Mus musculus Slc5a6 Sodium-dependent multivitamin transporter

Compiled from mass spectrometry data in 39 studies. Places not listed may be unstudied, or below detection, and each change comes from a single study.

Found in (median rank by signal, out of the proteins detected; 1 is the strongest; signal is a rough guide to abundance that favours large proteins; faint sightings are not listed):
brain endothelial cells	#1600 of 5800 (2 studies, 1400 to 1800)
blastocyst	#1600 of 4200 (3 studies, 1100 to 2700)
morula	#1400 of 2400 (4 studies, 870 to 2400)
8-cell embryo	#2200 of 3900 (2 studies, 1300 to 3000)
cortex	#3700 of 6700 (1 study)
IMG microglial cells	#4100 of 7700 (2 studies, 3700 to 4600)
kidney	#3900 of 6600 (7 studies, 2100 to 5400)
hippocampus	#4100 of 6800 (1 study)
embryonic stem cells	#4300 of 6600 (2 studies, 3200 to 5400)
ML-1 cells	#4700 of 7000 (1 study)
brain	#5600 of 8300 (3 studies, 120 to 6900)

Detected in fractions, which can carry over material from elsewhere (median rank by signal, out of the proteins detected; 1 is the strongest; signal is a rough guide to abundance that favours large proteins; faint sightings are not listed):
M1 myeloid leukemia cells, cell surface	#220 of 800 (1 study)

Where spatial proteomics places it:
plasma membrane	E14TG2a cells

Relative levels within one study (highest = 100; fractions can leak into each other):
morula 100, blastocyst 91, 8-cell embryo 64, 4-cell embryo 14, down to MII oocytes 1
fractions of 4T1 cells: motile vesicles 100, small extracellular vesicles 62, large extracellular vesicles 54, blebbisomes 51, down to 2800 g pellet 47

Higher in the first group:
mouse oocytes and preimplantation embryos | 8-cell embryo vs 4-cell embryo | 4.4× (n=3)
blastocysts from C57BL/6J female x PWK/PhJ male mice, cultured in vitro from 8-cell embryos vs full-grown oocytes of C57BL/6J female mice | blastocyst vs full-grown oocyte | quantified only in Blastocyst (n=2)
CD8+ T cells from wild-type mice | CD3/CD28 stimulation for 48 h vs not stimulated, Foxk1 knockout | 6× (n=4)
mouse embryonic fibroblasts and early iPSC colonies during reprogramming with Yamanaka factors | CYLD-deficient vs wild-type, day 4 of reprogramming | 2.3× (n=3)
kidney of C57BL/6J mice | 4 weeks vs 1 week of age | 1.9× (n=10)
mouse embryonic fibroblast (MEF) cells | osmotic stress (sucrose 450 mosm/L, 24 h) vs control medium, both Bpgm knockdown | 2.6× (n=5)
mouse oocytes and preimplantation embryos | morula vs 8-cell embryo | 1.5× (n=3)

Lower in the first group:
EpCAM+ colonic epithelial cells sorted from distal colon of C57BL/6 mice | wild-type C. rodentium-attached cells (6 dpi) vs uninfected | 2.6× (n=3)
EpCAM+ colonic epithelial cells sorted from distal colon of C57BL/6 mice | CRM12 C. rodentium-attached cells (6 dpi) vs uninfected | 1.8× (n=3)
EpCAM+ colonic epithelial cells sorted from distal colon of C57BL/6 mice | C. rodentium-attached vs non-attached cells, wild-type infection at 6 dpi | 2.4× (n=3)
intestinal epithelial cells isolated from the colon of mice | wild-type Citrobacter rodentium infection vs uninfected | 1.5× (n=2)
kidney of mice with hepatocyte-specific Uox deletion and control mice | liver-specific Uox knockout vs control | 1.7× (n=6)

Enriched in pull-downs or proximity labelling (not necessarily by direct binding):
biotinylated proteins captured from hippocampal CA1 of mice | PSD95-TurboID in stratum radiatum vs control TurboID | 3.5× (n=4)
acyl-biotin exchange pull-downs from immortalized mouse bone marrow-derived macrophages | hydroxylamine-treated vs no-hydroxylamine control, LPS-stimulated cells | quantified only in LPS HA+ (n=3)

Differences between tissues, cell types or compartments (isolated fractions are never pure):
extracellular vesicles from mouse 4T1 breast cancer cells | MoVes vs small EVs | 1.8× higher (n=3)
extracellular vesicles from mouse 4T1 breast cancer cells | MoVes vs large EVs | 1.6× higher (n=3)
Mus musculus | kidney vs brain | 1.8× higher (n=2)
Mus musculus T-cell blasts | exosomes vs parental cell lysate | quantified only in CD8 exosomes (n=3)

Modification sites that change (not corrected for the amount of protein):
S585 phosphorylation (Q5U4D8): mouse 3T3-L1 adipocytes differentiated in culture | chronic insulin vs untreated, both insulin-stimulated | 2× lower (n=4)
S585 phosphorylation (Q5U4D8): mouse 3T3-L1 adipocytes differentiated in culture | dexamethasone vs untreated, both unstimulated | 1.7× lower (n=4)
S585 phosphorylation (Q5U4D8): mouse Ba/F3 pro-B cells expressing JAK2 V617F | MEK inhibitor vs DMSO | quantified only in DMSO (n=4)
S585 phosphorylation (Q5U4D8): mouse embryonic stem cells (E14TG2a) differentiated towards epiblast-like cells | 72 h of epiblast-like cell induction vs untreated | 4× lower (n=4)
S585 phosphorylation (Q5U4D8): liver of mice | long-acting glucagon analogue vs vehicle, chow diet | 3.5× higher (n=4)
S585 phosphorylation (Q5U4D8): mouse NMuMG mammary epithelial cells stably expressing the indicated construct | Fgfr2 lacking exon 18 overexpression vs GFP | quantified only in GFP control (n=4)
S607 phosphorylation (Q5U4D8): ULK1/ULK2 double knockout mouse embryonic fibroblasts | human ULK1 re-expression vs vector control, both starved in HBSS | 7.4× higher (n=5)